# Proteome of Yersinia pseudotuberculosis YPIII growing exponentially in LB medium [1-491 of 2456]

Yersinia pseudotuberculosis strain YPIII is an enteric pathogen that causes gut infection in humans. Here it was grown in LB broth at 26 °C, its usual laboratory temperature, and harvested during exponential growth without any added stress. These cultures were the reference condition in a study comparing protein and mRNA levels across ten stresses that mimic the host, such as acid, bile, low iron and oxidative stress. Whole cells were lysed in SDS and their proteins were measured.

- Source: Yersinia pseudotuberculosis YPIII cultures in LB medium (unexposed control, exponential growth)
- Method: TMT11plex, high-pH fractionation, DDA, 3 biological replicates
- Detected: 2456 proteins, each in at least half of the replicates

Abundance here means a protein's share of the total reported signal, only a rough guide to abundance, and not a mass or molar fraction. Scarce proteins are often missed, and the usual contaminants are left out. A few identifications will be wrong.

Symbol,Protein name,Abundance (%)
YPK_2630,,2.9
YPK_0278,,2.7
YPK_0332,,2.2
YPK_2649,Porin Gram-negative type,1.6
YPK_2096,Glyceraldehyde-3-phosphate dehydrogenase,1.4
YPK_2668,30S ribosomal protein S1,1.3
YPK_3491,Pyruvate dehydrogenase E1 component,1.2
YPK_0300,,1.2
rpsD,Small ribosomal subunit protein uS4,1.2
rpoC,DNA-directed RNA polymerase subunit beta',1.1
rplI,Large ribosomal subunit protein bL9,1
fusA,Elongation factor G,1
groEL,Chaperonin GroEL,1
rpsC,Small ribosomal subunit protein uS3,0.94
rplC,Large ribosomal subunit protein uL3,0.84
rplD,Large ribosomal subunit protein uL4,0.84
rpsB,Small ribosomal subunit protein uS2,0.78
YPK_1854,,0.76
rpoB,DNA-directed RNA polymerase subunit beta,0.73
dnaK,Chaperone protein DnaK,0.7
rplM,Large ribosomal subunit protein uL13,0.68
rplA,Large ribosomal subunit protein uL1,0.66
YPK_2072,Aldehyde-alcohol dehydrogenase,0.66
rplX,Large ribosomal subunit protein uL24,0.65
rplO,Large ribosomal subunit protein uL15,0.65
tsf,Elongation factor Ts,0.62
rpsM,Small ribosomal subunit protein uS13,0.61
rplB,Large ribosomal subunit protein uL2,0.6
rplJ,Large ribosomal subunit protein uL10,0.59
eno,Enolase,0.59
atpA,ATP synthase subunit alpha,0.58
YPK_3267,Thioredoxin peroxidase,0.58
YPK_1268,Virulence-related outer membrane protein,0.58
rplF,Large ribosomal subunit protein uL6,0.57
rplK,Large ribosomal subunit protein uL11,0.56
rpsJ,Small ribosomal subunit protein uS10,0.55
rplL,Large ribosomal subunit protein bL12,0.54
rpsO,Small ribosomal subunit protein uS15,0.54
rplE,Large ribosomal subunit protein uL5,0.54
tig,Trigger factor,0.53
YPK_3490,Acetyltransferase component of pyruvate dehydrogenase complex,0.51
YPK_1427,Phosphoenolpyruvate-protein phosphotransferase,0.51
rpsH,Small ribosomal subunit protein uS8,0.5
rplR,Large ribosomal subunit protein uL18,0.49
YPK_2839,Porin Gram-negative type,0.47
rpsI,Small ribosomal subunit protein uS9,0.44
YPK_2857,Porin Gram-negative type,0.44
YPK_3489,Dihydrolipoyl dehydrogenase,0.44
infB,Translation initiation factor IF-2,0.44
rpsF,Small ribosomal subunit protein bS6,0.44
YPK_0285,,0.43
rpsL,Small ribosomal subunit protein uS12,0.42
YPK_0308,,0.42
rpsK,Small ribosomal subunit protein uS11,0.4
rpmB,Large ribosomal subunit protein bL28,0.4
rplV,Large ribosomal subunit protein uL22,0.4
YPK_2381,Flagellin,0.39
YPK_1723,Isocitrate dehydrogenase [NADP],0.37
rplQ,Large ribosomal subunit protein bL17,0.37
rpsU,Small ribosomal subunit protein bS21,0.37
YPK_2224,Porin Gram-negative type,0.36
rpsS,Small ribosomal subunit protein uS19,0.34
YPK_1740,Cold shock-like protein CspB,0.34
YPK_4188,,0.33
YPK_3195,,0.33
pnp,Polyribonucleotide nucleotidyltransferase,0.32
rplN,Large ribosomal subunit protein uL14,0.32
rplU,Large ribosomal subunit protein bL21,0.32
rplT,Large ribosomal subunit protein bL20,0.31
atpD,ATP synthase subunit beta,0.31
rpsG,Small ribosomal subunit protein uS7,0.29
rpsQ,Small ribosomal subunit protein uS17,0.29
YPK_2070,Periplasmic oligopeptide-binding protein OppA,0.28
bamA,Outer membrane protein assembly factor BamA,0.27
rpmE,Large ribosomal subunit protein bL31,0.26
frr,Ribosome-recycling factor,0.26
YPK_1075,Chaperone protein Skp,0.26
YPK_1855,Pyruvate kinase,0.26
YPK_0853,Fructose-bisphosphate aldolase,0.26
YPK_1825,,0.26
rplS,Large ribosomal subunit protein bL19,0.25
YPK_0850,Transketolase,0.24
pgk,Phosphoglycerate kinase,0.24
groES,Co-chaperonin GroES,0.23
lysS,Lysine--tRNA ligase,0.23
YPK_3582,,0.22
YPK_3681,,0.22
YPK_3031,Cold shock-like protein CspB,0.22
YPK_3825,Aspartate ammonia-lyase,0.22
YPK_4113,,0.22
YPK_3724,,0.21
YPK_3736,,0.21
YPK_1606,Outer membrane protein X,0.21
tal,Transaldolase,0.21
YPK_2967,Dihydrolipoyllysine-residue succinyltransferase component of 2-oxoglutarate dehydrogenase complex,0.21
YPK_2074,DNA-binding protein,0.21
YPK_3230,Periplasmic chaperone PpiD,0.2
pyrG,CTP synthase,0.2
YPK_2535,"6-phosphogluconate dehydrogenase, decarboxylating",0.2
rpsN,Small ribosomal subunit protein uS14,0.2
rpsR,Small ribosomal subunit protein bS18,0.2
acpP,Acyl carrier protein,0.19
rplP,Large ribosomal subunit protein uL16,0.19
hldD,ADP-L-glycero-D-manno-heptose-6-epimerase,0.19
YPK_3232,,0.19
YPK_0634,,0.19
rpmA,Large ribosomal subunit protein bL27,0.19
YPK_2474,Cold shock-like protein CspB,0.19
YPK_2955,,0.18
YPK_1550,Phosphate acetyltransferase,0.18
YPK_3487,Aconitate hydratase B,0.17
thrS,Threonine--tRNA ligase,0.17
efp,Elongation factor P,0.17
adk,Adenylate kinase,0.17
YPK_0354,Histone family protein DNA-binding protein,0.17
YPK_0845,,0.17
YPK_3349,,0.17
YPK_2033,,0.17
YPK_2848,Ribonucleoside-diphosphate reductase,0.16
YPK_0004,,0.16
sucC,Succinate--CoA ligase [ADP-forming] subunit beta,0.16
metK,S-adenosylmethionine synthase,0.16
YPK_1302,,0.16
hslU,ATP-dependent protease ATPase subunit HslU,0.16
rpmD,Large ribosomal subunit protein uL30,0.16
YPK_2369,Bifunctional protein PutA,0.16
ndk,Nucleoside diphosphate kinase,0.15
atpG,ATP synthase gamma chain,0.15
YPK_3731,,0.15
mdh,Malate dehydrogenase,0.15
YPK_2677,Formate acetyltransferase,0.15
YPK_0458,Biotin carboxylase,0.15
YPK_3262,,0.15
glyA,Serine hydroxymethyltransferase,0.15
YPK_3153,Peptidyl-prolyl cis-trans isomerase,0.14
YPK_1520,3-oxoacyl-[acyl-carrier-protein] synthase 1,0.14
purA,Adenylosuccinate synthetase,0.14
YPK_2581,Probable ATP-binding protein YbiT,0.14
pfkA,ATP-dependent 6-phosphofructokinase,0.14
rpsT,Small ribosomal subunit protein bS20,0.14
rpmH,Large ribosomal subunit protein bL34,0.14
rpmF,Large ribosomal subunit protein bL32,0.14
YPK_1686,3-oxoacyl-[acyl-carrier-protein] reductase,0.14
ileS,Isoleucine--tRNA ligase,0.14
YPK_3921,,0.14
YPK_0270,Peptidyl-prolyl cis-trans isomerase,0.14
mukB,Chromosome partition protein MukB,0.13
YPK_4034,,0.13
YPK_2846,,0.13
leuS,Leucine--tRNA ligase,0.13
ackA,Acetate kinase,0.13
YPK_2566,D-galactose/methyl-galactoside binding periplasmic protein MglB,0.13
YPK_1506,Long-chain fatty acid transport protein,0.13
PIBX003,,0.13
YPK_1140,,0.13
YPK_2968,2-oxoglutarate dehydrogenase E1 component,0.13
alaS,Alanine--tRNA ligase,0.13
YPK_3295,Cytosol non-specific dipeptidase,0.13
der,GTPase Der,0.13
YPK_2648,,0.13
YPK_1694,PTS system glucose-specific EIICB component,0.12
YPK_2645,Aminopeptidase N,0.12
YPK_3024,serine-type D-Ala-D-Ala carboxypeptidase,0.12
YPK_1428,Phosphocarrier protein HPr,0.12
YPK_3010,Extracellular solute-binding protein family 3,0.12
YPK_1375,Extracellular solute-binding protein family 1,0.12
katG,Catalase-peroxidase,0.12
dapD,"2,3,4,5-tetrahydropyridine-2,6-dicarboxylate N-succinyltransferase",0.12
rlmL,Ribosomal RNA large subunit methyltransferase K/L,0.12
aspS,Aspartate--tRNA ligase,0.12
YPK_1426,PTS system glucose-specific EIIA component,0.12
YPK_3873,Stress protein,0.11
guaA,GMP synthase [glutamine-hydrolyzing],0.11
pheS,Phenylalanine--tRNA ligase alpha subunit,0.11
YPK_3353,Sigma 54 modulation protein/ribosomal protein S30EA,0.11
YPK_2469,TonB-dependent siderophore receptor,0.11
YPK_2464,PTS system mannose-specific EIIAB component,0.11
YPK_2640,,0.11
YPK_3767,,0.11
rpoZ,DNA-directed RNA polymerase subunit omega,0.11
pgi,Glucose-6-phosphate isomerase,0.11
YPK_3739,,0.11
dnaJ,Chaperone protein DnaJ,0.11
glnS,Glutamine--tRNA ligase,0.11
YPK_1677,,0.11
YPK_1821,Translation initiation factor IF-3,0.11
secA,Protein translocase subunit SecA,0.11
YPK_2965,,0.11
glyS,Glycine--tRNA ligase beta subunit,0.11
gpmA,"2,3-bisphosphoglycerate-dependent phosphoglycerate mutase",0.11
YPK_2748,TonB-dependent receptor,0.1
YPK_0035,Superoxide dismutase,0.1
ibpA,Small heat shock protein IbpA,0.1
YPK_2973,Citrate synthase,0.1
YPK_2686,Leucine-responsive regulatory protein,0.1
YPK_2634,,0.1
YPK_3791,,0.1
YPK_3796,Protein HflK,0.1
rpmG,Large ribosomal subunit protein bL33,0.1
YPK_0654,Outer membrane protein TolC,0.1
rpmI,Large ribosomal subunit protein bL35,0.1
ibpB,Small heat shock protein IbpB,0.099
YPK_3889,TonB-dependent heme/hemoglobin receptor family protein,0.098
serS,Serine--tRNA ligase,0.098
YPK_4145,,0.098
YPK_4189,Glutamine synthetase,0.098
YPK_1718,Adenylosuccinate lyase,0.097
YPK_0116,oligopeptidase A,0.097
YPK_1853,ErfK/YbiS/YcfS/YnhG family protein,0.096
YPK_3231,DNA-binding protein HU-beta,0.096
YPK_4246,,0.095
hisS,Histidine--tRNA ligase,0.095
YPK_3571,,0.095
YPK_3950,Uridine phosphorylase,0.095
tpiA,Triosephosphate isomerase,0.094
YPK_1903,,0.093
accD,Acetyl-coenzyme A carboxylase carboxyl transferase subunit beta,0.092
YPK_2187,,0.092
YPK_1429,Cysteine synthase,0.092
YPK_4229,,0.091
YPK_3618,,0.091
YPK_1918,D-isomer specific 2-hydroxyacid dehydrogenase NAD-binding,0.09
YPK_1783,Tail-specific protease,0.09
YPK_0465,,0.09
argS,Arginine--tRNA ligase,0.09
PIBX042,,0.09
YPK_0152,Glycerol-3-phosphate dehydrogenase,0.09
ihfA,Integration host factor subunit alpha,0.089
YPK_0334,,0.088
proQ,RNA chaperone ProQ,0.088
tolB,Tol-Pal system protein TolB,0.088
rplY,Large ribosomal subunit protein bL25,0.088
YPK_0248,Catabolite activator protein,0.087
YPK_2970,Succinate dehydrogenase flavoprotein subunit,0.087
metG,Methionine--tRNA ligase,0.086
YPK_2692,ATP-dependent Clp protease ATP-binding subunit ClpA,0.086
clpX,ATP-dependent Clp protease ATP-binding subunit ClpX,0.084
glmU,Bifunctional protein GlmU,0.084
fabV,Enoyl-[acyl-carrier-protein] reductase [NADH],0.084
ispG,4-hydroxy-3-methylbut-2-en-1-yl diphosphate synthase (flavodoxin),0.084
serC,Phosphoserine aminotransferase,0.083
YPK_1273,Inositol-1-monophosphatase,0.083
YPK_1253,,0.083
pckA,Phosphoenolpyruvate carboxykinase (ATP),0.083
YPK_0526,Stringent starvation protein A,0.082
YPK_3404,Fumarate hydratase class I,0.081
YPK_2136,Pyruvate kinase,0.081
YPK_3207,"Efflux transporter, RND family, MFP subunit",0.081
YPK_1564,NADH-quinone oxidoreductase subunit F,0.081
nuoC,NADH-quinone oxidoreductase subunit C/D,0.08
YPK_1849,FeS assembly ATPase SufC,0.079
YPK_4231,Phosphate-binding protein PstS,0.079
YPK_2615,Cytotoxic necrotizing factor,0.077
YPK_1753,Methyl-accepting chemotaxis sensory transducer,0.076
YPK_0030,YibL family ribosome-associated protein,0.076
YPK_3234,,0.076
proS,Proline--tRNA ligase,0.075
YPK_2898,,0.075
YPK_0782,Ferric aerobactin receptor,0.075
YPK_0858,,0.074
grcA,Autonomous glycyl radical cofactor,0.074
YPK_3365,,0.073
YPK_0498,Endoribonuclease L-PSP,0.073
rapA,RNA polymerase-associated protein RapA,0.072
kdsA,2-dehydro-3-deoxyphosphooctonate aldolase,0.072
YPK_4196,Thiol:disulfide interchange protein,0.072
YPK_3570,,0.071
YPK_0170,RNA binding S1 domain protein,0.071
YPK_3672,site-specific DNA-methyltransferase (adenine-specific),0.071
hutU,Urocanate hydratase,0.071
YPK_1276,,0.071
gltX,Glutamate--tRNA ligase,0.071
rpsP,Small ribosomal subunit protein bS16,0.07
YPK_2184,,0.07
YPK_3208,Efflux pump membrane transporter,0.069
rpmC,Large ribosomal subunit protein uL29,0.069
purH,Bifunctional purine biosynthesis protein PurH,0.068
YPK_0668,Iron-containing alcohol dehydrogenase,0.068
YPK_1296,,0.068
ihfB,Integration host factor subunit beta,0.068
YPK_3189,DegT/DnrJ/EryC1/StrS aminotransferase,0.067
YPK_3513,,0.066
YPK_2134,,0.066
YPK_0303,,0.065
atpH,ATP synthase subunit delta,0.065
fadB,Fatty acid oxidation complex subunit alpha,0.065
YPK_1363,,0.065
YPK_0520,peptidase Do,0.065
YPK_3179,NAD-dependent epimerase/dehydratase,0.065
YPK_4063,Macrodomain Ori protein,0.065
grpE,Protein GrpE,0.064
glmM,Phosphoglucosamine mutase,0.064
YPK_2687,Thioredoxin reductase,0.063
YPK_2429,Invasin,0.063
YPK_2650,Aminotransferase,0.063
lepA,Elongation factor 4,0.061
YPK_3813,Fumarate reductase flavoprotein subunit,0.061
YPK_0381,,0.061
atpE,ATP synthase subunit c,0.059
upp,Uracil phosphoribosyltransferase,0.059
dps,DNA protection during starvation protein,0.059
fis,DNA-binding protein Fis,0.059
YPK_0077,,0.059
murA,UDP-N-acetylglucosamine 1-carboxyvinyltransferase,0.059
atpF,ATP synthase subunit b,0.059
YPK_4035,Thioredoxin,0.058
pepA,Probable cytosol aminopeptidase,0.058
rhlB,ATP-dependent RNA helicase RhlB,0.058
YPK_1987,GTP-binding protein YdgA,0.058
YPK_1565,NADH-quinone oxidoreductase,0.058
YPK_1325,Peptidase U32,0.057
rbfA,Ribosome-binding factor A,0.057
thiI,tRNA sulfurtransferase,0.057
YPK_4030,,0.056
YPK_1848,FeS assembly protein SufB,0.056
prfC,Peptide chain release factor 3,0.056
YPK_0815,TonB-dependent siderophore receptor,0.056
YPK_4195,,0.056
YPK_4140,Rhodanese domain protein,0.056
YPK_1188,Signal peptidase I,0.056
YPK_0151,"Alpha-1,4 glucan phosphorylase",0.055
YPK_2365,Iron uptake system component EfeO,0.055
YPK_2855,catalase,0.055
accA,Acetyl-coenzyme A carboxylase carboxyl transferase subunit alpha,0.055
nusB,Transcription antitermination protein NusB,0.055
recA,Protein RecA,0.055
YPK_1152,Phosphoglucomutase,0.054
YPK_1071,,0.054
YPK_0431,"Carbohydrate uptake (CUT2 family) ABC transporter, periplasmic carbohydrate-binding protein",0.054
YPK_3197,Nucleoid-associated protein YPK_3197,0.054
YPK_0459,Biotin carboxyl carrier protein of acetyl-CoA carboxylase,0.053
tgt,Queuine tRNA-ribosyltransferase,0.053
YPK_1793,HTH-type transcriptional regulator KdgR,0.053
YPK_2080,,0.053
YPK_1843,Phosphoenolpyruvate synthase,0.053
ppc,Phosphoenolpyruvate carboxylase,0.053
ligA,DNA ligase,0.052
YPK_3263,Sec translocon accessory complex subunit YajC,0.052
ppnP,Pyrimidine/purine nucleoside phosphorylase,0.052
deoD,Purine nucleoside phosphorylase DeoD-type,0.052
YPK_0923,,0.052
proA,Gamma-glutamyl phosphate reductase,0.052
aroK,Shikimate kinase 1,0.051
YPK_2843,,0.051
YPK_0119,Glutamate dehydrogenase,0.051
YPK_1277,Iron-sulfur cluster assembly scaffold protein IscU,0.05
YPK_2446,,0.05
YPK_0114,Glutathione reductase,0.05
YPK_1065,,0.05
YPK_2665,"Lipid A ABC exporter, fused ATPase and inner membrane subunits MsbA",0.05
YPK_1702,FAD-dependent pyridine nucleotide-disulphide oxidoreductase,0.05
YPK_3452,peptidase Do,0.049
pepQ,Xaa-Pro dipeptidase,0.049
secB,Protein-export protein SecB,0.049
YPK_2391,Flagellar M-ring protein,0.049
YPK_3340,tRNA/rRNA methyltransferase (SpoU),0.049
YPK_3606,Aerobic respiration control protein ArcA,0.049
YPK_1688,3-oxoacyl-[acyl-carrier-protein] synthase 2,0.048
YPK_1963,Periplasmic binding protein/LacI transcriptional regulator,0.048
ilvC,Ketol-acid reductoisomerase (NADP(+)),0.048
cysS,Cysteine--tRNA ligase,0.048
YPK_0515,Toluene tolerance family protein,0.048
deoB,Phosphopentomutase,0.047
pepB,Peptidase B,0.047
YPK_1391,NADP-dependent malic enzyme,0.047
YPK_0647,,0.047
zapB,Cell division protein ZapB,0.047
YPK_1179,,0.047
YPK_1750,Chemotaxis protein CheW,0.046
YPK_0547,DUF883 domain-containing protein,0.046
YPK_3877,Stress protein,0.046
YPK_4080,Glutaredoxin-family domain protein,0.046
YPK_2466,"PTS system, mannose/fructose/sorbose family, IID subunit",0.046
YPK_2451,L-serine dehydratase,0.046
YPK_0378,Maltodextrin-binding protein,0.046
YPK_1863,Superoxide dismutase,0.045
YPK_0038,"Formate dehydrogenase, alpha subunit",0.045
YPK_1326,DUF1508 domain-containing protein,0.045
YPK_2675,YcaO domain-containing protein,0.045
YPK_1906,Extracellular solute-binding protein family 5,0.045
YPK_1600,"Cationic amino acid ABC transporter, periplasmic binding protein",0.045
YPK_1902,HTH-type transcriptional regulatory protein TyrR,0.044
YPK_3875,Tellurite resistance TerB,0.044
YPK_4114,"Fructose-1,6-bisphosphatase",0.044
aroA,3-phosphoshikimate 1-carboxyvinyltransferase,0.044
YPK_2849,ribonucleoside-diphosphate reductase,0.043
prfA,Peptide chain release factor 1,0.043
YPK_0364,malate synthase,0.043
YPK_0667,"2,5-didehydrogluconate reductase",0.043
YPK_2764,Multiphosphoryl transfer protein,0.043
YPK_1601,DUF218 domain-containing protein,0.042
YPK_3445,Superoxide dismutase [Cu-Zn],0.042
YPK_1295,Ancillary SecYEG translocon subunit,0.042
YPK_3305,,0.042
maeA,NAD-dependent malic enzyme,0.042
obg,GTPase Obg,0.042
YPK_1538,"Cationic amino acid ABC transporter, periplasmic binding protein",0.042
atpB,ATP synthase subunit a,0.042
YPK_0662,,0.042
fabZ,3-hydroxyacyl-[acyl-carrier-protein] dehydratase FabZ,0.042
YPK_3604,Bifunctional aspartokinase/homoserine dehydrogenase,0.041
argG,Argininosuccinate synthase,0.041
YPK_1940,YdgH/BhsA/McbA-like domain-containing protein,0.041
YPK_1850,FeS assembly protein SufD,0.041
gcvP,Glycine dehydrogenase (decarboxylating),0.041
YPK_1068,,0.041
arnA,Bifunctional polymyxin resistance protein ArnA,0.041
YPK_1509,,0.041
lipA,Lipoyl synthase,0.04
gcvT,Aminomethyltransferase,0.04
YPK_1124,Cold shock-like protein CspB,0.04
YPK_0219,Penicillin-binding protein 1A,0.04
hslV,ATP-dependent protease subunit HslV,0.04
nagB,Glucosamine-6-phosphate deaminase,0.04
YPK_3795,Protein HflC,0.039
YPK_3934,,0.039
YPK_0231,,0.039
YPK_3632,Osmotically-inducible protein Y,0.039
YPK_2571,S-(hydroxymethyl)glutathione dehydrogenase,0.039
gpt,Xanthine-guanine phosphoribosyltransferase,0.039
PIBX043,,0.038
YPK_3890,Haemin-degrading family protein,0.038
nuoB,NADH-quinone oxidoreductase subunit B,0.038
YPK_2132,2-dehydro-3-deoxy-phosphogluconate aldolase,0.038
YPK_3753,Uncharacterized protein,0.038
YPK_0849,Peptidase M48 Ste24p,0.038
YPK_1360,thioredoxin-dependent peroxiredoxin,0.038
YPK_1685,Malonyl CoA-acyl carrier protein transacylase,0.038
gmhA,Phosphoheptose isomerase,0.037
mnmG,tRNA uridine 5-carboxymethylaminomethyl modification enzyme MnmG,0.037
YPK_0365,Isocitrate lyase,0.037
YPK_2751,Periplasmic binding protein,0.037
YPK_1094,Lipoprotein,0.037
YPK_2055,Protein TonB,0.037
YPK_3242,Cytochrome bo(3) ubiquinol oxidase subunit 1,0.037
YPK_3979,,0.037
YPK_3850,Single-stranded DNA-binding protein,0.036
glyQ,Glycine--tRNA ligase alpha subunit,0.036
YPK_1684,,0.036
YPK_3470,,0.036
YPK_3426,Peptidase M23B,0.036
YPK_2762,"PTS system, fructose subfamily, IIC subunit",0.036
YPK_4161,YicC domain protein,0.036
YPK_1275,,0.036
YPK_2400,Flagellar motor switch protein FliN,0.036
rimM,Ribosome maturation factor RimM,0.036
rsmA,Ribosomal RNA small subunit methyltransferase A,0.036
YPK_3613,peptidoglycan lytic exotransglycosylase,0.036
rlmI,Ribosomal RNA large subunit methyltransferase I,0.036
YPK_2100,Serine/threonine kinase YeaG,0.035
YPK_3797,,0.035
YPK_0001,,0.035
YPK_0786,IucA/IucC family protein,0.035
YPK_2146,Probable transcriptional regulatory protein YPK_2146,0.035
mutS,DNA mismatch repair protein MutS,0.035
YPK_1866,Glutaredoxin,0.035
YPK_1062,UPF0325 protein YPK_1062,0.035
YPK_2957,Protein TolA,0.034
hslO,33 kDa chaperonin,0.034
YPK_1463,Extracellular solute-binding protein family 1,0.034
YPK_1261,,0.034
YPK_2763,Phosphofructokinase,0.034
YPK_3183,,0.034
panD,Aspartate 1-decarboxylase,0.034
fmt,Methionyl-tRNA formyltransferase,0.034
frsA,Esterase FrsA,0.034
YPK_2691,,0.033
era,GTPase Era,0.033
YPK_4094,Bifunctional aspartokinase/homoserine dehydrogenase,0.033
YPK_2517,Amino acid permease-associated region,0.033
YPK_0472,Peptidase U62 modulator of DNA gyrase,0.033
YPK_1706,,0.033
hldE,Bifunctional protein HldE,0.033
YPK_2437,Copper resistance protein C,0.033
YPK_1941,NAD(P) transhydrogenase subunit alpha,0.032
rnb,Exoribonuclease 2,0.032
YPK_2392,Flagellar motor switch protein FliG,0.032
ubiE,Ubiquinone/menaquinone biosynthesis C-methyltransferase UbiE,0.032
ddl,D-alanine--D-alanine ligase,0.032
YPK_3517,,0.032
YPK_2039,Pseudouridine synthase,0.032
ttcA,tRNA-cytidine(32) 2-sulfurtransferase,0.032
YPK_1925,RNA helicase,0.032
YPK_3686,Extracellular solute-binding protein family 5,0.032
YPK_3190,"CDP-glucose 4,6-dehydratase",0.032
purM,Phosphoribosylformylglycinamidine cyclo-ligase,0.032
YPK_1362,,0.032
YPK_3241,Ubiquinol oxidase subunit 2,0.032
asnA,Aspartate--ammonia ligase,0.032
fadI,3-ketoacyl-CoA thiolase,0.031
dapB,4-hydroxy-tetrahydrodipicolinate reductase,0.031

Ribosomal proteins of both subunits are spread throughout the top of the list, together with elongation factors G and Ts, RNA polymerase subunits, trigger factor and the chaperones GroEL and DnaK. This is the translation-heavy profile expected of rapidly dividing cells. Outer membrane porins, glycolytic enzymes and the pyruvate dehydrogenase complex are also prominent, while the three most abundant entries carry no functional annotation.